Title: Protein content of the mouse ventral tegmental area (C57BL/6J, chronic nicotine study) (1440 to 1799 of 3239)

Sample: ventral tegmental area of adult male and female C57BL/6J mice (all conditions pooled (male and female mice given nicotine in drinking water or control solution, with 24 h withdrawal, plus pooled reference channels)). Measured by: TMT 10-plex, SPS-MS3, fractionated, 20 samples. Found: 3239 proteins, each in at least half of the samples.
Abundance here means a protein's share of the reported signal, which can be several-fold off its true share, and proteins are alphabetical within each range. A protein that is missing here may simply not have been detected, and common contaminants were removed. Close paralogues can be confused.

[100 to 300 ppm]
* Abhd16a
* Acan
* Acat2
* Acy1
* Afdn
* Agpat3
* Akr7a2
* Alad
* Anxa7
* Apeh
* Api5
* Arf6
* Arl3
* Armc10
* Asah1
* Atg3
* Bag6
* C1qbp
* Cacnb4
* Cbx5
* Cdh13
* Cdv3
* Cenpv
* Clstn1
* Cox7b
* Crat
* Crip2
* Crk
* Cryz
* Cryzl2
* Ctps1
* Cyfip1
* Ddx5
* Denr
* Echdc1
* Eci2
* Eif2s2
* Eif3c
* Eif3i
* Eif4g3
* Enoph1
* Ergic1
* Ermp1
* Esyt1
* Ethe1
* Exoc5
* Fam162a
* Fam98b
* Farp1
* Fxyd6
* Gabbr1
* Gatd1
* Gcn1
* Get3
* Gga3
* Gng4
* Gripap1
* Gsr
* Hapln4
* Hdlbp
* Hnrnpll
* Impdh2
* Ipo7
* Irgq
* Isca2
* Iscu
* Itih3
* Kcna1
* M6pr
* Mapk3
* Mbnl1/Mbnl2
* Mecr
* Mrrf
* Mtap
* Mtx1
* Nap1l1
* Nckipsd
* Ndufa8
* Ndufv3
* Necab2
* Nisch
* Nln
* Nmt1
* Nrip2
* Pcbd1
* Pcp4l1
* Pde10a
* Pex14
* Pfdn1
* Plxna1
* Prkacb
* Prkca
* Prkra
* Psmd4
* Psme1
* Ptges2
* Ptms
* Ptpra
* Ptprd
* Ptprn2
* Pvalb
* Q8C3W1 (Uncharacterized protein C1orf198 homolog)
* Rab1b
* Rasa3
* Rdh14
* Rfk
* Rheb
* Rhot1
* RO60
* Rpl27a
* Rps14
* Rps23
* Ruvbl1
* Sbds
* Scg3
* Scn2b
* Sdhc
* Sema7a
* Sh3glb1
* Slc17a7
* Slc6a17
* Slc8a2
* Snrpd3
* Sorbs1
* Spta1
* Stam
* Syngr1
* Tfrc
* Tiprl
* Tmx4
* Tomm34
* Trim28
* Tsc22d1
* Tsfm
* Tsn
* Ttc1
* Txnrd2
* Uba6
* Vac14
* Vps33b
* Vps50
* Vwa5a

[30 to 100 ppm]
* Abcb1a/Abcb1b/Abcb4
* Abcb8
* Abcd3
* Acaa1a/Acaa1b
* Acss2
* Ado
* Adprh
* Adsl
* Aip
* Aldh18a1
* Aldh3b1
* Ap1s2
* Apoa2
* Arcn1
* Arfgef3
* Armc1
* Armt1
* As3mt
* Atp5mf
* Atpaf1
* Bag5
* Bcas3
* C1qb
* Ca14
* Cacna2d3
* Capn1
* Capns1
* Capza1
* Cavin1
* Cd9
* Cdc42bpa
* Cdk18
* Cep170b
* Ciapin1
* Cnn3
* Creld1
* Csnk2b
* Ctnna1
* Dcps
* Dctn5
* Dctn6
* Ddx19a
* Ddx6
* Decr1
* Dhx15
* Dnaja3
* Dnajc7
* Dnpep
* Dync1i2
* Ech1
* Ecpas
* Eif1
* Eif3e
* Emc1
* Enah
* Epdr1
* Epn2
* Etf1
* Exoc3
* Exoc8
* Faf2
* Fam136a
* Flad1
* Flii
* Fn3k
* Gfm1
* Ggct
* Ggps1
* Git1
* Glrx5
* Gng13
* Gng7
* Gpr37l1
* Gria1
* Grk2
* Grn
* Gstk1
* Guk1
* Habp4
* Hdhd2
* Hint3
* Hnrnpdl
* Hp1bp3
* Hsdl1
* Iars1
* Ide
* Ist1
* Itsn2
* Kcnc3
* Kcnj10
* Kgd4
* Kif5a
* Kras
* Lamb2
* Lamp5
* Larp1
* Lin7a
* Lrrc8a
* Mcts1
* Mcu
* Mras
* Msn
* Mt1
* Mtch1
* Naa15
* Nans
* Ndufa3
* Nfu1
* Nif3l1
* Nlgn2
* Nomo1
* Nop58
* Nos1
* Npc2
* Nrbp1
* Nt5c
* Nt5c2
* Nt5dc3
* Nudcd3
* Numbl
* Oga
* Opalin
* Oplah
* Pcnp
* Pcyox1
* Pdk3
* Penk
* Pgrmc1
* Plcg1
* Plcl2
* Pllp
* Pls1
* Plxnb1
* Ppm1b
* Ppm1e
* Ppm1f
* Ppm1h
* Ppp1r12a
* Ppp1r14a
* Ppp1r21
* Ppt1
* Prpf19
* Prpf8
* Psmb3
* Psmd8
* Ptp4a2
* Puf60
* Pycr3
* Rab3b
* Rab8a
* Rab9b
* Rabgap1
* Rabl6
* Rap1gap2
* Rapgef2
* Rbbp4/Rbbp7
* Rbm14
* Reep2
* Reps1
* Rnf214
* Rpl11
* Rpl15
* Rpl19
* Rpl22
* Rpl30
* Rpl35
* Rpl8
* Rplp1
* Rps18
* Rraga
* Sarnp
* Scg5
* Sec23a
* Sec23ip
* Sec62
* Selenbp1/Selenbp2
* Serpina1a/Serpina1c
* Sh3bgrl
* Sh3bgrl2
* Shroom2
* Slc20a2
* Slc25a25
* Slc2a1
* Slc30a9
* Slk
* Smpd1
* Sms
* Snu13
* Snx4
* Snx5
* Spart
* Srsf1
* Stub1
* Sv2c
* Svip
* Syne1
* Syngap1
* Syt12
* Syt7
* Tars1
* Tbc1d10b
* Timm50
* Timm8a1
* Tmpo
* Tpr
* Trim23
* Tsr2
* Twf2
* Txndc17
* Uba3
* Uba5
* Ubap2l
* Ubr4
* Upf1
* Usp8
* Vcpip1
* Vps13c
* Wnk1